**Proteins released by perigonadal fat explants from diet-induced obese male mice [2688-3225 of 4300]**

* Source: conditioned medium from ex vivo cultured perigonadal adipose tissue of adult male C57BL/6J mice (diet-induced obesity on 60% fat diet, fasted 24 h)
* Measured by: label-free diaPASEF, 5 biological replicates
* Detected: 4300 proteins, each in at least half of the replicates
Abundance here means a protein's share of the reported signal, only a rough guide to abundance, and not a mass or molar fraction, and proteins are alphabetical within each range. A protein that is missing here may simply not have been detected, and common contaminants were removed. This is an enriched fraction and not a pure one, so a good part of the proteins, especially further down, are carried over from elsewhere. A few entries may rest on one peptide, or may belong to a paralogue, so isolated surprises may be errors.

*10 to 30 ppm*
gene	usual_location
Aak1	cell membrane and membrane
Abhd4	
Acadsb	mitochondrion
Acbd6	cytoplasm and nucleus
Acsl4	mitochondrion and peroxisome
Acss1	mitochondrion
Adam10	cell membrane and Golgi
Adam9	cell membrane
Agfg2	
Ago1	cytoplasm and p-body
Ahcyl1	endoplasmic reticulum and cytoplasm
Aif1l	cytoplasm and cytoskeleton
Akt1s1	cytoplasm and cytosol
Aldh4a1	mitochondrion
Anapc1	
Ankle2	endoplasmic reticulum
Ankrd44	
Anxa4	zymogen granule membrane
Anxa9	
Ap4s1	Golgi
Ap5z1	cytoplasm and nucleus
Apbb1ip	cell membrane and cell projection
Apmap	membrane
Apob	cytoplasm and secreted
Arfgap2	cytoplasm and Golgi
Arhgef10	
Arl6ip5	endoplasmic reticulum and cell membrane
Armc6	
Armc8	nucleus and cytoplasm
Arrb2	cytoplasm and nucleus
Asap1	cytoplasm and membrane
Ash1l	nucleus and cell junction
Ate1	nucleus and cytoplasm
Atp2b4	membrane and cell projection
Atp5f1c	mitochondrion
Atp5if1	mitochondrion
Axl	cell membrane
Bcas3	nucleus and cytoplasm
Bckdha	mitochondrion
Bcl10	cytoplasm and membrane raft
Bclaf1	cytoplasm and nucleus
Becn1	cytoplasm and Golgi
Bicd2	Golgi and cytoplasm
Bmp3	secreted
Bmper	secreted
Bnip3	mitochondrion
Bud31	nucleus
Bzw1	
Ca4	cell membrane
Castor2	cytoplasm and cytosol
Cbr4	mitochondrion
Cc2d2a	cytoplasm and cytoskeleton
Ccz1	lysosome
Cd1d1	cell membrane and endosome membrane
Cd300ld3	cell membrane and early endosome
Cd68	endosome membrane and lysosome
Cd81	cell membrane and basolateral cell membrane
Cdk2	cytoplasm and cytoskeleton
Cdk4	cytoplasm and nucleus
Ces1f	lipid droplet and cytoplasm
Chchd3	mitochondrion and cytoplasm
Chil3	secreted and rough endoplasmic reticulum lumen
Chmp7	cytoplasm and nucleus
Chst15	Golgi
Ciao3	
Ckap5	cytoplasm and cytoskeleton
Clasp1	cytoplasm and cytoskeleton
Clic5	Golgi and cytoplasm
Clmn	membrane and cytoplasm
Cnn3	
Cnot3	nucleus and cytoplasm
Cntfr	cell membrane
Cog2	Golgi
Cog5	cytoplasm and cytosol
Cog6	Golgi
Col5a1	secreted and extracellular space
Commd8	cytoplasm and nucleus
Cox17	mitochondrion and cytoplasm
Cox5a	mitochondrion
Cpox	mitochondrion
Creld2	endoplasmic reticulum
Crppa	cytoplasm and cytosol
Cryzl1	early endosome
Csnk1a1	cytoplasm and cytoskeleton
Cstf2	nucleus
Ctla2a	secreted
Ctnnd1	cell junction and adherens junction
Cutc	cytoplasm and nucleus
Dbn1	cytoplasm and cell projection
Dclk1	
Ddx17	nucleus and nucleolus
Ddx27	nucleus and nucleolus
Ddx39a	nucleus and cytoplasm
Dennd4c	cytoplasmic vesicle membrane and cell membrane
Dhx32	nucleus and mitochondrion
Diaph2	
Dis3l2	cytoplasm and p-body
Dkc1	nucleus and nucleolus
Dnajb1	cytoplasm and nucleus
Dnajb6	cytoplasm and perinuclear region
Dnm1	cell membrane and membrane
Dock1	cytoplasm and membrane
Dock8	cytoplasm and cell membrane
Dph5	
Dr1	nucleus
Eci2	mitochondrion and peroxisome
Eef1a2	endoplasmic reticulum
Efl1	
Eif2b1	cytoplasm and cytosol
Elac2	mitochondrion and nucleus
Elmo1	cytoplasm and cell membrane
Elp1	cytoplasm and nucleus
Elp2	cytoplasm and nucleus
Endod1	secreted
Ensa	cytoplasm
Entpd2	cell membrane
Epn2	cytoplasm
Exoc2	midbody and midbody ring
Exoc7	cytoplasm and cytosol
Exosc2	cytoplasm and nucleus
Exosc9	cytoplasm and nucleus
F8a1	cytoplasm and nucleus
F9	secreted
Fahd1	mitochondrion and cytoplasm
Fam107b	
Fam136a	
Fam177a1	
Fam50a	nucleus
Fam98a	
Fam98b	nucleus and cytoplasm
Fbxl20	cytoplasm
Fcho2	membrane and clathrin-coated pit
Fdx2	mitochondrion
Fen1	nucleus and nucleolus
Fgfr1	cell membrane and nucleus
Fgfr1op2	cytoplasm
Fgfrl1	cell membrane
Fgl2	secreted
Fig4	endosome membrane
Fitm2	endoplasmic reticulum
Fmo2	microsome membrane and endoplasmic reticulum
Fmod	secreted and extracellular space
Fnbp1	cytoplasm and cytoskeleton
Focad	cell junction and focal adhesion
Fundc2	mitochondrion and nucleus
Fut11	endoplasmic reticulum
Fxr1	cytoplasm and cytoplasmic ribonucleoprotein granule
Gabarapl2	cytoplasmic vesicle and autophagosome
Galnt2	Golgi and secreted
Galt	
Gan	cytoplasm and cytoskeleton
Gba1	lysosome
Gcc2	cytoplasm and Golgi
Ggh	secreted and extracellular space
Ggt5	membrane
Gid4	
Glg1	cell membrane and Golgi
Gls	mitochondrion and cytoplasm
Glyr1	nucleus and chromosome
Gmpr2	
Gnao1	cell membrane and membrane
Gng5	cell membrane
Gnl1	
Golga3	cytoplasm and Golgi
Golph3	Golgi and mitochondrion
Golph3l	Golgi
Gon7	nucleus
Gosr1	Golgi
Gp1ba	membrane
Gpx7	secreted
Grn	secreted and lysosome
Gstt3	cytoplasm
Gtf2f2	nucleus
Gtpbp1	cytoplasm
H1-4	nucleus and chromosome
H2az1/H2az2	nucleus and chromosome
Hacd3	endoplasmic reticulum
Hbb-y	
Hbs1l	cytoplasm
Hdgfl3	nucleus
Hdhd5	
Heatr5b	cytoplasm and perinuclear region
Hectd3	cytoplasm and perinuclear region
Hemk2	nucleus
Hmcn2	secreted and extracellular space
Hnrnpa0	nucleus
Hnrnph2	nucleus and nucleoplasm
Hnrnpll	
Hsd17b12	endoplasmic reticulum
Hspa13	microsome and endoplasmic reticulum
Hspb8	cytoplasm and nucleus
Htatsf1	nucleus and chromosome
Htra3	secreted
Hyou1	endoplasmic reticulum
Iba57	mitochondrion
Ier3ip1	endoplasmic reticulum
Ifitm3	cell membrane and late endosome membrane
Ift20	Golgi and cytoplasm
Ift22	cell projection and cilium
Il3ra	cell membrane and endomembrane system
Impact	cytoplasm
Impdh1	cytoplasm and nucleus
Inf2	cytoplasm and perinuclear region
Irgq	lysosome and cytoplasmic vesicle
Itm2b	Golgi and cell membrane
Jmjd7	nucleus and cytoplasm
Kank3	
Khdrbs1	nucleus and cytoplasm
Kif1b	cytoplasm and cytoskeleton
Klc2	cytoplasm and cytoskeleton
Klhl22	cytoplasm and cytosol
Kpna1	cytoplasm and nucleus
Kpna2	cytoplasm and nucleus
Lamtor4	lysosome
Lancl2	nucleus and cytoplasm
Larp1	cytoplasm and cytoplasmic granule
Lcp2	cytoplasm
Ldlr	cell membrane and membrane
Lfng	Golgi
Lgals7	cytoplasm and nucleus
Lgals9	cytoplasm and nucleus
Limch1	cytoplasm and cytoskeleton
Lrrfip2	
Lsm3	nucleus
Lsm6	cytoplasm and nucleus
Ly6c1	cell membrane
Lyz1	secreted
M6pr	lysosome
Macrod1	nucleus
Mad2l1	nucleus and chromosome
Man1a1	Golgi
Man2a1	Golgi
Man2b2	secreted
Map2k2	cytoplasm and membrane
Map2k4	cytoplasm and nucleus
Map4k4	cytoplasm
Mapkapk2	cytoplasm and nucleus
Mapkapk3	nucleus and cytoplasm
Matn2	secreted
Mbnl2	nucleus and cytoplasm
Mcmbp	nucleus
Mcrip1	nucleus and cytoplasm
Me2	mitochondrion
Mertk	cell membrane
Mgp	secreted
Mia2	endoplasmic reticulum
Mical3	cytoplasm and cell cortex
Mix23	
Mknk1	
Mlst8	lysosome and cytoplasm
Mlycd	cytoplasm and mitochondrion
Mocos	
Morf4l1	nucleus
Mprip	cytoplasm and cytoskeleton
Mpst	cytoplasm and mitochondrion
Mrrf	mitochondrion
Mrto4	nucleus and nucleolus
Msi2	cytoplasm
Msrb3	endoplasmic reticulum
Mst1	secreted
Mta2	nucleus
Mtarc2	mitochondrion and peroxisome
Mthfr	
Mtmr6	cytoplasm and endoplasmic reticulum
Mtor	lysosome and endoplasmic reticulum
Mturn	cytoplasm
Myadm	membrane
Mydgf	secreted and endoplasmic reticulum
Myl9	cytoplasm and cytoskeleton
Naa20	cytoplasm and nucleus
Napepld	Golgi and early endosome membrane
Nat2	cytoplasm
Ncf1	cytoplasm and cytosol
Ncf2	cytoplasm
Nckap1l	membrane and cytoplasm
Ndel1	cytoplasm and cytoskeleton
Ndufa2	mitochondrion
Ndufs4	mitochondrion
Ndufv2	mitochondrion
Necap1	cytoplasmic vesicle and clathrin-coated vesicle membrane
Nhlrc3	
Nipbl	nucleus and chromosome
Nkain4	cell membrane
Nmral1	cytoplasm and perinuclear region
Nolc1	nucleus and nucleolus
Nop56	nucleus and nucleolus
Npm3	nucleus and nucleolus
Nqo1	cytoplasm and cytosol
Nrcam	cell membrane and cell projection
Nt5c3b	cytoplasm
Ntaq1	cytoplasm and cytosol
Nucb2	cytoplasm and perikaryon
Nucks1	nucleus and chromosome
Nudt16l1	nucleus
Nudt19	peroxisome
Nup37	chromosome and centromere
Odr4	membrane
Ogt	cytoplasm and nucleus
Osbpl2	cytoplasm and cytosol
Otulin	cytoplasm
Ovca2	
Oxsm	mitochondrion
Paip1	cytoplasm
Pald1	cytoplasm and cytosol
Papss1	
Parp9	cytoplasm and cytosol
Pcid2	cytoplasm and nucleus
Pde12	mitochondrion
Pde4dip	cytoplasm and cytoskeleton
Pdlim7	cytoplasm and cytoskeleton
Pdxp	cytoplasm and cytosol
Pex14	peroxisome
Pex5	cytoplasm and cytosol
Pfkfb1	
Pgam5	mitochondrion
Pggt1b	
Pgm2l1	cytoplasm and cytosol
Pgpep1	cytoplasm
Phlda3	cytoplasm and membrane
Phospho2	
Pid1	cytoplasm
Pik3c3	midbody and late endosome
Pik3ca	
Pik3r4	late endosome and cytoplasmic vesicle
Pip4k2a	cell membrane and nucleus
Pip4k2b	endoplasmic reticulum and cell membrane
Pip4k2c	endoplasmic reticulum and cytoplasm
Pipox	peroxisome
Pithd1	cytoplasm
Pla1a	secreted
Plcg2	membrane raft
Pld3	endoplasmic reticulum and lysosome
Plekhf2	early endosome membrane and endoplasmic reticulum
Pnkp	nucleus
Pnn	nucleus and cell junction
Polr2e	nucleus and nucleolus
Polr2g	nucleus
Ppfibp1	cytoplasm and cell cortex
Ppfibp2	
Ppie	nucleus
Ppp2r5e	cytoplasm
Ppp4r3a	cytoplasm and cytoskeleton
Pqbp1	nucleus and cytoplasmic granule
Prkra	cytoplasm and perinuclear region
Prrc2a	cytoplasm and nucleus
Prrc2c	cytoplasm and stress granule
Psip1	nucleus
Psmb10	cytoplasm and nucleus
Psme4	cytoplasm and cytosol
Psmg2	nucleus
Pspc1	nucleus and nucleolus
Ptges2	Golgi and nucleus
Ptgfrn	endoplasmic reticulum and Golgi
Ptgis	endoplasmic reticulum
Ptpn12	cytoplasm and cell junction
Ptpra	cell membrane and cell junction
Ptprf	membrane
Ptrh2	mitochondrion
Ptrhd1	
Pym1	cytoplasm and nucleus
Qpct	secreted
Rab31	early endosome and Golgi
Rab3a	cytoplasm and cytosol
Rab8a	cell membrane and Golgi
Rab9a	cell membrane and endoplasmic reticulum
Rabgap1l	early endosome and Golgi
Rabggtb	
Rad21	nucleus and chromosome
Ralbp1	cell membrane and cytoplasm
Ralgapa2	cytoplasm
Ranbp9	cytoplasm and cell membrane
Rbbp5	nucleus
Rbks	cytoplasm and nucleus
Rbm22	nucleus and cytoplasm
Rbm39	nucleus
Rc3h1/Rc3h2	cytoplasm and p-body
Rcsd1	
Rela	nucleus and cytoplasm
Retnlg	secreted
Retsat	endoplasmic reticulum
Rex1bd	
Ripk1	cytoplasm and cell membrane
Ripk2	cytoplasm and cell membrane
Rnaseh2a	nucleus
Rnf213	cytoplasm and cytosol
Rnf7	cytoplasm and nucleus
Rpa3	nucleus
Rpap3	
Rpl24	cytoplasm
Rpl35a	cytoplasm
Rps8	cytoplasm and membrane
RtcA	nucleus and nucleoplasm
Safb2	cytoplasm and nucleus
Sart3	nucleus and nucleoplasm
Scrib	cell membrane and cell junction
Scrn1	cytoplasm
Sdf2l1	endoplasmic reticulum
Sdf4	Golgi
Sdhaf2	mitochondrion
Selenof	endoplasmic reticulum
Selenoo	mitochondrion
Selenow	cytoplasm
Sell	cell membrane
Sema4b	membrane
Septin4	cytoplasm and cell projection
Sf3a2	nucleus
Sf3a3	nucleus
Sfrp5	secreted
Sh3bp1	cell projection and cell junction
Sh3bp5l	
Shmt1	cytoplasm
Shmt2	mitochondrion and cytoplasm
Slc16a1	cell membrane and basolateral cell membrane
Slc1a5	cell membrane and melanosome
Slc25a24	mitochondrion
Slc2a4	cell membrane and endomembrane system
Sltm	nucleus
Smarca2	nucleus
Smoc2	secreted and extracellular space
Sms	
Snap47	endomembrane system and cytoplasm
Snca	cytoplasm and membrane
Snrnp40	nucleus
Snrnp70	nucleus and nucleoplasm
Snrpd2	cytoplasm and cytosol
Snrpf	cytoplasm and cytosol
Snx17	cytoplasm and early endosome
Snx24	cytoplasmic vesicle membrane
Sort1	Golgi and endosome membrane
Sowahc	
Sp100	nucleus and pml body
Spag7	nucleus
Specc1	nucleus and membrane
Sphk2	lysosome and cytoplasm
Spon2	secreted and extracellular space
Spryd7	
Spta1	cytoplasm and cytoskeleton
Srgap2	cell membrane and cell projection
Srp19	cytoplasm and nucleus
Srp68	cytoplasm and nucleus
Srrm1	nucleus
Srrt	nucleus and nucleoplasm
Srsf2	nucleus and nucleoplasm
Srsf4	nucleus
Srsf5	nucleus
Srsf9	nucleus
Srxn1	cytoplasm
Stambp	nucleus and membrane
Stat6	cytoplasm and nucleus
Steap4	cell membrane and Golgi
Stk10	cell membrane
Stk38	nucleus and cytoplasm
Stk4	cytoplasm and nucleus
Stx17	endoplasmic reticulum and smooth endoplasmic reticulum membrane
Stx8	membrane
Sult1a1	cytoplasm
Supt5h	nucleus
Synj1	cytoplasm and perinuclear region
Synj2bp	mitochondrion and cytoplasm
Szrd1	
Taok1	cytoplasm
Taok3	cytoplasm and cell membrane
Tatdn1	nucleus
Tbc1d23	Golgi and cytoplasmic vesicle
Tbl1x	nucleus
Tcof1	nucleus and nucleolus
Thsd7a	cell membrane and cell projection
Thumpd1	
Thumpd3	cytoplasm
Tie1	cell membrane
Timm10	mitochondrion
Timm8b	mitochondrion
Tmco1	endoplasmic reticulum and Golgi
Tmem132a	Golgi and endoplasmic reticulum
Tmem263	membrane
Tnfaip6	secreted
Tns2	cell junction and focal adhesion
Tomm70	mitochondrion
Top1	nucleus and nucleolus
Tor1aip2	
Tpk1	
Trappc1	Golgi and endoplasmic reticulum
Trex1	nucleus and cytoplasm
Trim47	cytoplasm and nucleus
Trim67	cytoplasm and cytoskeleton
Tsg101	cytoplasm and early endosome membrane
Tst	mitochondrion
Ttc33	
Ttc39b	
Ttc39c	
Ttc7b	cytoplasm and cytosol
Txlna	
Tyw5	
U2af1	nucleus
Ubap1	cytoplasm and cytosol
Ubap2l	nucleus and chromosome
Ube2a	late endosome and lysosome
Ube2f	
Ube2g2	endoplasmic reticulum and lipid droplet
Ube2s	
Ubp1	nucleus
Ubqln4	nucleus and cytoplasm
Ubxn7	nucleus
Uckl1	cytoplasm and nucleus
Uevld	
Umps	
Uprt	cytoplasm and nucleus
Uqcc1	mitochondrion and cytoplasmic vesicle
Uqcrb	mitochondrion
Usp4	cytoplasm and nucleus
Vamp7	cytoplasmic vesicle and secretory vesicle membrane
Vav2	
Vma22	endosome and lysosome
Vps18	late endosome membrane and lysosome
Vps41	endosome membrane and late endosome membrane
Vps51	Golgi and recycling endosome
Vps52	Golgi and endosome membrane
Vrk1	nucleus and cytoplasm
Vwa1	secreted and extracellular space
Was	cytoplasm and cytoskeleton
Washc3	early endosome
Wbp2	cytoplasm and nucleus
Wdr45b	preautophagosomal structure and lysosome
Wdr5	nucleus
Wdr82	nucleus and chromosome
Wipi2	preautophagosomal structure membrane
Xpo7	cytoplasm and nucleus
Xpot	nucleus and cytoplasm
Xylb	
Yap1	cytoplasm and nucleus
Yif1b	endoplasmic reticulum and Golgi
Ythdf3	cytoplasm and cytosol
Zfand6	cytoplasm
Zfp91	nucleus
Zfpl1	Golgi
Znf185	cytoplasm and cytoskeleton
Znf706	cytoplasm and nucleus
Zzef1	